# Protein content of liver from cold-acclimated wood frogs (Rana sylvatica) (1 to 204 of 816)

Wood frogs can survive winter with much of their body water frozen as extracellular ice. These livers come from adult wild-caught wood frogs that were acclimated at 5 °C on damp moss and sampled without any further stress, as the control for stress experiments. Proteins were identified against a database of related Lithobates frog sequences, so many entries carry only domain-based names.

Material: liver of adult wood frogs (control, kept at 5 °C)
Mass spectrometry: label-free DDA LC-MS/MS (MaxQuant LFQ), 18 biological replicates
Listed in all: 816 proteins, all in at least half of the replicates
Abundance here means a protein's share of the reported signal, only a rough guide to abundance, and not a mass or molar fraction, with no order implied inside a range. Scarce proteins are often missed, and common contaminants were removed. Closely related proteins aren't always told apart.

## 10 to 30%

| Gene or accession | Name |
| --- | --- |
| P55267 | Hemoglobin subunit alpha-C |

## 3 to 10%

| Gene or accession | Name |
| --- | --- |
| AB205_0109820 | Betaine--homocysteine S-methyltransferase 1 |
| Q91293 | Carbamoyl-phosphate synthase [ammonia], mitochondrial |

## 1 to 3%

| Gene or accession | Protein |
| --- | --- |
| A0A2G9P1F9 | Alpha-1,4 glucan phosphorylase |
| A0A2G9QE80 | Alpha-1,4 glucan phosphorylase |
| AB205_0006300 | Gp_dh_N domain-containing protein |
| AB205_0021440 | alcohol dehydrogenase |
| AB205_0049990 | Peptide-methionine (S)-S-oxide reductase |
| AB205_0067560 | GST N-terminal domain-containing protein |
| AB205_0092810 | ADH_zinc_N domain-containing protein |
| AB205_0159260 | Fructose-bisphosphate aldolase |
| AB205_0162970 | ADH_zinc_N domain-containing protein |
| AB205_0169950 | Actin, cytoplasmic 2 |
| AB205_0173900 | Alpha-D-phosphohexomutase alpha/beta/alpha domain-containing protein |
| AB205_0173910 | PGM_PMM_IV domain-containing protein |
| AB205_0174400 | ADH_N domain-containing protein |
| AB205_0217220 | N-acetyltransferase domain-containing protein |
| CAT | Catalase |
| fabp1 | Fatty acid-binding protein, liver |
| P49900 | Arginase, hepatic |
| P51465 | Hemoglobin subunit alpha-B |

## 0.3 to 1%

| Id | Protein name |
| --- | --- |
| A0A2G9R8L0 | Elongation factor 1-alpha |
| A0A2G9RE03 | 2-phospho-D-glycerate hydro-lyase |
| A0A2G9S9R1 | Isocitrate dehydrogenase |
| A0A2G9SIS9 | Trifunctional enzyme subunit beta, mitochondrial |
| A0A2G9SKV4 | Catalase domain-containing protein |
| AB205_0004250 | Fructose-bisphosphatase |
| AB205_0008880 | S-adenosylmethionine synthase |
| AB205_0026790 | H(+)-transporting two-sector ATPase |
| AB205_0041480 | Phosphoglycerate kinase |
| AB205_0049810 | Aldedh domain-containing protein |
| AB205_0057270 | Gluconolactonase |
| AB205_0090610 | Malate dehydrogenase |
| AB205_0094890 | Elongation factor 1-alpha |
| AB205_0102160 | Heat shock cognate 71 kDa protein |
| AB205_0145110 | NAD(P)-bd_dom domain-containing protein |
| AB205_0150650 | Glycogen debranching enzyme glucanotransferase domain-containing protein |
| AB205_0163310 | AdoHcyase_NAD domain-containing protein |
| AB205_0165020 | Cofilin-1 |
| AB205_0197550 | GDE_C domain-containing protein |
| AB205_0197560 | hDGE_amylase domain-containing protein |
| AB205_0205390 | Heat shock cognate 71 kDa protein |
| ALB | Albumin |
| ASL | Argininosuccinate lyase |
| C1C3U6 | Glutathione-requiring prostaglandin D synthase |
| DOPD | D-dopachrome decarboxylase |
| GSTP1 | Glutathione transferase |
| MDHC | Malate dehydrogenase |
| MIF | Macrophage migration inhibitory factor |
| P31326 | Ornithine carbamoyltransferase, mitochondrial |
| rk8 | Keratin 8 |

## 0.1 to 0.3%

| Gene or accession | Protein name |
| --- | --- |
| A0A2G9P3U0 | ADP/ATP translocase |
| A0A2G9RFA9 | Pyruvate kinase |
| A0A2G9RFV5 | CN hydrolase domain-containing protein |
| A0A2G9RR63 | AIR carboxylase |
| A0A2G9RZ38 | Thyroglobulin type-1 domain-containing protein |
| A0A2G9S1K1 | Aldehyde dehydrogenase (NAD(+)) |
| A0A2G9S6B1 | RRM domain-containing protein |
| A0A2G9S7G7 | General vesicular transport factor p115 |
| A0A2G9S8D6 | Keratin, type I cytoskeletal 19 |
| A0A2G9SAB3 | Pyruvate kinase |
| A0A2G9SEC2 | Indolethylamine N-methyltransferase |
| A0A2G9SFR6 | DBIRD complex subunit ZNF326 |
| A0A2G9SM03 | Proteasome activator complex subunit 1 |
| AB205_0004260 | FBPase_C domain-containing protein |
| AB205_0005980 | Heme-binding protein 2 |
| AB205_0011570 | UDP-glucose 6-dehydrogenase |
| AB205_0014920 | RRM domain-containing protein |
| AB205_0016510 | Aldehyde dehydrogenase domain-containing protein |
| AB205_0016530 | Thioredoxin domain-containing protein |
| AB205_0016620 | Tubulin beta chain |
| AB205_0017700 | Fibrinogen C-terminal domain-containing protein |
| AB205_0021300 | Uncharacterized protein |
| AB205_0023800 | GST class-pi |
| AB205_0024120 | Phosphatidylethanolamine-binding protein 1 |
| AB205_0025300 | Tubulin domain-containing protein |
| AB205_0028360 | Rho crystallin |
| AB205_0038960 | 60 kDa chaperonin |
| AB205_0055110 | Pept_C1 domain-containing protein |
| AB205_0056410 | Tubulin alpha chain |
| AB205_0057850 | Rab GDP dissociation inhibitor |
| AB205_0060440 | UBC core domain-containing protein |
| AB205_0060970 | Malate dehydrogenase, mitochondrial |
| AB205_0065800 | Pept_C1 domain-containing protein |
| AB205_0067780 | HATPase_c domain-containing protein |
| AB205_0068840 | ATP-dependent dihydroxyacetone kinase |
| AB205_0072330 | SH3 domain-binding glutamic acid-rich-like protein 3 |
| AB205_0082100 | glutathione transferase |
| AB205_0090020 | Adipocyte-type fatty acid-binding protein |
| AB205_0100260 | 14_3_3 domain-containing protein |
| AB205_0102150 | Heat shock cognate 71 kDa protein |
| AB205_0103780 | Tubulin alpha chain |
| AB205_0110010 | Phosphotransferase |
| AB205_0111390 | PYC_OADA domain-containing protein |
| AB205_0118780 | Aspartate aminotransferase |
| AB205_0119740 | DUF1907 domain-containing protein |
| AB205_0121360 | 4-hydroxyphenylpyruvate dioxygenase |
| AB205_0122430 | EF-hand domain-containing protein |
| AB205_0122500 | Transketolase C-terminal domain-containing protein |
| AB205_0122650 | Cathepsin D |
| AB205_0125830 | Aconitase_C domain-containing protein |
| AB205_0131980 | Queuosine salvage protein |
| AB205_0142820 | TRANSKETOLASE_1 domain-containing protein |
| AB205_0143850 | Pro-kuma_activ domain-containing protein |
| AB205_0145120 | NAD(P)-binding domain-containing protein |
| AB205_0146230 | phospholipid-hydroperoxide glutathione peroxidase |
| AB205_0146580 | Phosphoenolpyruvate carboxykinase (GTP) |
| AB205_0148060 | Aspartate aminotransferase |
| AB205_0148070 | Aspartate transaminase |
| AB205_0164460 | ATP-synt_ab domain-containing protein |
| AB205_0166250 | Glutamine--fructose-6-phosphate transaminase (isomerizing) |
| AB205_0171740 | Aldo_ket_red domain-containing protein |
| AB205_0177330 | Alcohol dehydrogenase-like C-terminal domain-containing protein |
| AB205_0180980 | TCTP domain-containing protein |
| AB205_0184630 | Peripherin |
| AB205_0186920 | Calponin-homology (CH) domain-containing protein |
| AB205_0186930 | EF-hand domain-containing protein |
| AB205_0187720 | 2-iminobutanoate/2-iminopropanoate deaminase |
| AB205_0188100 | Aldo_ket_red domain-containing protein |
| AB205_0189740 | Twinfilin-1 |
| AB205_0191190 | Phosphoenolpyruvate carboxykinase (GTP) |
| AB205_0191450 | C-factor |
| AB205_0191470 | Putative oxidoreductase C24B10.20 |
| AB205_0193810 | Asparagine synthetase domain-containing protein |
| AB205_0194230 | Alpha-D-phosphohexomutase alpha/beta/alpha domain-containing protein |
| AB205_0203760 | ATP-synt_ab domain-containing protein |
| AB205_0205280 | DUF5110 domain-containing protein |
| AB205_0206590 | 14_3_3 domain-containing protein |
| AB205_0213570 | 14-3-3 protein eta |
| AB205_0216900 | Tubulin beta chain |
| AB205_0219920 | Tubulin alpha chain |
| ACBP | Acyl-CoA-binding protein |
| ANXA4 | Annexin |
| BUP1 | Beta-ureidopropionase |
| C1C3N7 | 10 kDa heat shock protein, mitochondrial |
| C1C430 | Thioredoxin domain-containing protein |
| C1C4L6 | Proteasome subunit alpha type |
| C1C4P2 | Calmodulin |
| C1C4S1 | Transaldolase |
| C1C4X4 | Myosin light polypeptide 6 |
| FTCD | Glutamate formimidoyltransferase |
| H4 | Histone H4 |
| NPS3A | NipSnap homolog 3A |
| PSA6 | Proteasome subunit alpha type |
| PSME2 | Proteasome activator complex subunit 2 |
| Q8QGD4 | Monomeric alpha-macroglobulin |
| SUCA | Succinate--CoA ligase |
| VIM | Vimentin-4 |

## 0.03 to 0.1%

| Id | Protein |
| --- | --- |
| A0A2G9P3I8 | Clathrin-link domain-containing protein |
| A0A2G9QIF6 | Elongation factor 1-gamma |
| A0A2G9RHK8 | Methylmalonate-semialdehyde dehydrogenase [acylating], mitochondrial |
| A0A2G9RJ56 | Heterogeneous nuclear ribonucleoprotein K |
| A0A2G9RV01 | Filamin-A |
| A0A2G9RX41 | Interleukin enhancer-binding factor 3-A |
| A0A2G9RZG0 | Enoyl-CoA hydratase, mitochondrial |
| A0A2G9S6F2 | glycogenin glucosyltransferase |
| A0A2G9SEN2 | Peptidase A1 domain-containing protein |
| AB205_0004050 | Epimerase domain-containing protein |
| AB205_0008180 | Catalase |
| AB205_0012490 | Copine domain-containing protein |
| AB205_0017710 | Fibrinogen beta chain |
| AB205_0025660 | Fructose-bisphosphate aldolase |
| AB205_0045070 | Glycine hydroxymethyltransferase |
| AB205_0058740 | Glucose-6-phosphate isomerase |
| AB205_0071840 | Clathrin heavy chain |
| AB205_0072860 | Rab GDP dissociation inhibitor |
| AB205_0076350 | Fibrinogen C-terminal domain-containing protein |
| AB205_0081070 | RRM domain-containing protein |
| AB205_0088960 | phosphoglycerate mutase (2,3-diphosphoglycerate-dependent) |
| AB205_0089660 | 40S_SA_C domain-containing protein |
| AB205_0100900 | 3'(2'),5'-bisphosphate nucleotidase 1 |
| AB205_0102980 | Sulfotransferase |
| AB205_0104610 | DZF domain-containing protein |
| AB205_0109830 | Dimethylglycine dehydrogenase, mitochondrial |
| AB205_0111900 | Carbonic anhydrase |
| AB205_0114620 | Actin, cytoplasmic 1 |
| AB205_0120490 | Glycine cleavage system H protein, mitochondrial |
| AB205_0120690 | Sulfotransferase |
| AB205_0122630 | Peptidase A1 domain-containing protein |
| AB205_0129390 | Tubulin beta chain |
| AB205_0148080 | Myosin_tail_1 domain-containing protein |
| AB205_0149400 | ribose-phosphate diphosphokinase |
| AB205_0150900 | RRM domain-containing protein |
| AB205_0151160 | Phosphate carrier protein, mitochondrial |
| AB205_0152480 | Calponin-homology (CH) domain-containing protein |
| AB205_0167280 | RRM domain-containing protein |
| AB205_0176250 | Peroxiredoxin |
| AB205_0181510 | Myosin motor domain-containing protein |
| AB205_0184990 | GST class-pi |
| AB205_0209100 | Receptor of activated protein C kinase 1 |
| AB205_0215350 | Aldo_ket_red domain-containing protein |
| AB205_0215360 | Aldo_ket_red domain-containing protein |
| AB205_0216230 | ATP synthase subunit d, mitochondrial |
| AB205_0219440 | VOC domain-containing protein |
| AB205_0220130 | Porphobilinogen synthase |
| AB205_0220500 | VWFA domain-containing protein |
| C1C3P8 | GTP-binding nuclear protein Ran |
| C1C435 | Myosin regulatory light chain 2, smooth muscle major isoform |
| C1C4J0 | High mobility group protein B2 |
| C1C502 | Tropomyosin-1 alpha chain |
| IF5A1 | Eukaryotic translation initiation factor 5A |
| PSA7A | Proteasome subunit alpha type |
| Q91300 | Myosin II nonmuscle |
| SODC1 | Superoxide dismutase |

Alongside the abundant hemoglobin chains from blood retained in the organ, the most abundant entries are typical hepatocyte enzymes. These include the urea cycle (carbamoyl-phosphate synthase, ornithine carbamoyltransferase, argininosuccinate lyase, arginase), methionine metabolism (betaine–homocysteine methyltransferase, S-adenosylmethionine synthase, adenosylhomocysteinase) and glycogen breakdown (glycogen phosphorylase, debranching enzyme, phosphoglucomutase). Liver fatty acid-binding protein and the glycogen enzymes fit a frog liver that stores glycogen and releases glucose as a cryoprotectant.